Title: Caenorhabditis elegans Palmitoyl-protein thioesterase 1 (ppt-1)

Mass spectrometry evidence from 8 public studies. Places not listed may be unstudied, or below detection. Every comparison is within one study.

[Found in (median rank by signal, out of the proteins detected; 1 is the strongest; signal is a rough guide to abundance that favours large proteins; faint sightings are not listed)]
• dauer larva	#1900 of 3100 (1 study)
• young adult	#2500 of 4900 (1 study)

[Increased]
• day 6 vs day 0, wild type, in insoluble protein aggregates from Caenorhabditis elegans: 2.8× (n=3)
• ufd-3 mutant vs wild type, in whole Caenorhabditis elegans worms: 1.9× (n=3)
• added Sip1 vs no added chaperone, in insoluble fraction of lysate from non-synchronized hsp-17 deletion Caenorhabditis elegans heated at 37 °C: 3.4× (n=4)
• day 5 vs day 1 of adulthood, wild type, in whole adult C. elegans worms: 2.2× (n=4)
• day 15 vs day 1 of adulthood, wild type, in whole adult C. elegans worms: 2.1× (n=4)
• adult day 12 vs adult day 2, both control RNAi, in whole adult Caenorhabditis elegans worms fed E. coli HT115: 2× (n=5)

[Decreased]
• added Sip1 vs no added chaperone, in soluble fraction of lysate from non-synchronized hsp-17 deletion Caenorhabditis elegans heated at 37 °C: 2.8× (n=4)
• 200 µg/mL silica nanoparticles vs water mock control, in whole 4-day-old adult Caenorhabditis elegans EG1285 unc-47p::GFP GABAergic reporter worms: 2.2× (n=6)